Title: Mus musculus Pcdhga3 (Protocadherin gamma A3)

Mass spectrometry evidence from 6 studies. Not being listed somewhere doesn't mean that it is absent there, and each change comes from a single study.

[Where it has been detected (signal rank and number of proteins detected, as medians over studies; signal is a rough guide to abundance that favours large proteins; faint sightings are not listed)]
- primary neurons — no. 2900 of 9200 (1 study)
- cortical neurons — no. 3800 of 6000 (3 studies, 3200 to 5400)

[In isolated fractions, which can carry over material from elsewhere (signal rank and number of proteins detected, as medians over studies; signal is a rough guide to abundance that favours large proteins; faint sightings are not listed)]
- 9091 pancreatic cancer cells, culture medium — no. 480 of 2700 (1 study)

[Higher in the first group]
- secreted proteins in concentrated culture supernatant of mouse 9091 pancreatic cancer cells | trametinib plus nintedanib (3 days) vs untreated | 1.5× (n=3)
- secreted proteins in concentrated culture supernatant of mouse 9091 pancreatic cancer cells | trametinib plus nintedanib (7 days) vs untreated | 1.7× (n=3)

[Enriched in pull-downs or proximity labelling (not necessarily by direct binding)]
- primary hippocampal neurons from wild-type neonatal mice cultured to DIV12, biotinylated by antibody-guided proximity labeling | anti-IgLON5 antibody-induced IgLON5 cluster proximity labeling vs control IgG labeling | 8.3× (n=4)